rki1 (Ribose-5-phosphate isomerase) in Schizosaccharomyces pombe [Q9UTL3]

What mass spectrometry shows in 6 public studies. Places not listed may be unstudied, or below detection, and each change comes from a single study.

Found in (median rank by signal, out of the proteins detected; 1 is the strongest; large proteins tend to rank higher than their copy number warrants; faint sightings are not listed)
cultured cells	no. 650 of 1800 (4 studies, 510 to 740)

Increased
culture medium of Schizosaccharomyces pombe cells grown in defined synthetic medium for 12 h; phosphate starvation for 12 h vs phosphate-replete medium: 4.4× (n=3)

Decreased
Schizosaccharomyces pombe whole-cell lysates; phosphate-free medium for 4 h vs before starvation: 1.4×
Schizosaccharomyces pombe whole-cell lysates; phosphate-free medium for 8 h vs before starvation: 1.9×
Schizosaccharomyces pombe whole-cell lysates; phosphate-free medium for 12 h vs before starvation: 2.1×
Schizosaccharomyces pombe whole-cell lysates; phosphate-free medium for 24 h vs before starvation: 2.8×